# nuoG NADH-quinone oxidoreductase subunit G, Pseudomonas putida

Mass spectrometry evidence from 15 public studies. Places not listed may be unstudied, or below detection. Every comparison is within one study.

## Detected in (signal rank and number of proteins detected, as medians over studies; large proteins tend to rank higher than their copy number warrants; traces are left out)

- cultured cells — #120 of 2000 (15 studies, middle half 110 to 170)

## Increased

- Pseudomonas putida KT2440 wild-type strain cultures; glucose with acetate vs glucose alone: 1.7x (n=3)
- rhamnolipid-producing Pseudomonas putida JAG1 (KT2440 derivative) cells grown in M9 mineral medium; acetate vs glucose as sole carbon source: 2.2x (n=5)

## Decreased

- Pseudomonas putida KT2440 isoprenol-producing CRISPRi strains; CRISPRi of PP_0813, PP_0814, PP_1769 vs control strain: 1.7x (n=3)
- Pseudomonas putida KT2440 CRISPRi strains engineered for isoprenol production; CRISPRi PP_0812+PP_0813+PP_4189 vs control strain: 1.6x (n=3)
- Pseudomonas putida KT2440 CRISPRi strains engineered for isoprenol production; CRISPRi PP_0812+PP_2136 vs control strain: 1.5x (n=3)